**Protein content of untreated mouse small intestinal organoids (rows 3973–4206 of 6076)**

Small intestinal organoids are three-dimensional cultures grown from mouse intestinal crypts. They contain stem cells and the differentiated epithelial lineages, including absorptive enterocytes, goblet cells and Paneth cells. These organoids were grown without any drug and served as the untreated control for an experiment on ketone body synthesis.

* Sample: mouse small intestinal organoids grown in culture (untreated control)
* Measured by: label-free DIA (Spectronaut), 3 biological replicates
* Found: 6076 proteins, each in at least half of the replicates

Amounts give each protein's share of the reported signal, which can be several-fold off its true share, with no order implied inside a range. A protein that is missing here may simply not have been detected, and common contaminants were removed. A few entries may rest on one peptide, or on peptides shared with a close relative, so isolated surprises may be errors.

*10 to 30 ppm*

* Afg2a
* Alg11
* Anapc5
* Ankmy2
* Ankrd40
* Antkmt
* Apobec3
* Arfgap3
* Arfgef2
* Arfrp1
* Arhgap27
* Arih1
* Armc6
* Atf1
* B3gnt3
* Bcl2l1
* Bet1
* Bloc1s4
* Bmp2k
* C1galt1c1
* Capg
* Casz1
* Ccnh
* Chac2
* Chd1
* Chkb
* Chlsn
* Chmp1b1/Chmp1b2
* Cit
* Cmss1
* Cnot7
* Cog6
* Crnkl1
* Csrp2
* Dbr1
* Dck
* Dctn6
* Ddx31
* Ddx41
* Ddx52
* Dennd11
* Dgkz
* Dhrs13
* Dhx32
* Dis3l2
* Dnph1
* Dock7
* Dpagt1
* Dph5
* Ears2
* Edem3
* Elf3
* Ephb4
* Ercc6l
* Exog
* Exosc7
* Eya3
* Ezh2
* Fam107b
* Fbxo3
* Fgfbp1
* Galns
* Galnt4
* Gid8
* Gls2
* Gmeb2
* Gng5
* Gnl1
* Gnl2
* Golph3l
* Gosr1
* Gpn3
* Grcc10
* Gsk3a
* H2-K1
* Hdac6
* Heatr5b
* Hikeshi
* Hmgcr
* Ifit1
* Itgav
* Kctd12
* Kif11
* Kif20b
* Laptm4a
* Lhpp
* Lpgat1
* Lrrfip2
* Mapk14
* Mapk8
* Mcrip2
* Mdc1
* Med15
* Med22
* Med27
* Med4
* Mkrn2
* Mlxipl
* Mospd1
* Mrm1
* Mrpl35
* Mrpl57
* Mrtfb
* Msi1
* Mtif2
* Mvb12a
* Myd88
* Nadsyn1
* Nectin2
* Nectin3
* Nhsl3
* Nkrf
* Nmd3
* Nploc4
* Nqo2
* Nsd1
* Nsmce1
* Nsun5
* Nt5dc1
* Ntan1
* Ntpcr
* Nudcd3
* Otulin
* Oxsm
* Pank1
* Parp9
* Pctp
* Perp
* Pet117
* Pex16
* Phf23
* Phf6
* Pigo
* Pik3r4
* Plek2
* Plekha2
* Plod3
* Polr2h
* Pop4
* Ppp1r12c
* Ppp1r14b
* Ppp2ca
* Ppp2r2d
* Ppp2r5e
* Prkag1
* Psen1
* Psmb8
* Psme4
* Ptdss1
* Ptpn6
* Qrsl1
* Rab17
* Rabggtb
* Rbfox2/Rbfox1
* Rbm19
* Rbpj
* Rcbtb1
* Reep3
* Rela
* Relch
* Rgmb
* Rimoc1
* Rnf2
* Rnf40
* Rptor
* Rreb1
* Rufy3
* Rusf1
* Rxrb
* Scd1
* Sco1
* Scrn3
* Scyl2
* Scyl3
* Sdc1
* Sde2
* Sec16b
* Selenoh
* Selenom
* Sepsecs
* Sgf29
* Sh3glb2
* Shoc2
* Sil1
* Slc25a32
* Slc2a2
* Slc30a7
* Slc33a1
* Slc7a6os
* Smad2
* Smug1
* Spast
* Spint1
* Sqstm1
* Stard7
* Strip1
* Stxbp5
* Taf9
* Tbc1d17
* Tbc1d4
* Tbk1
* Tdp2
* Tfb1m
* Thap12
* Tktl2
* Tmem106a
* Tmem120a
* Tmx4
* Tom1
* Tp53bp1
* Trappc1
* Triap1
* Trim33
* Trim65
* Trmt61a
* Tssc4
* Tubal3
* Txlng
* Urah
* Usp3
* Usp48
* Utp11
* Vcpip1
* Vdr
* Vps33a
* Wars2
* Wls
* Wnk2
* Xrcc1
* Yrdc
* Ythdc1
* Zfyve21
* Zng1
* Zwilch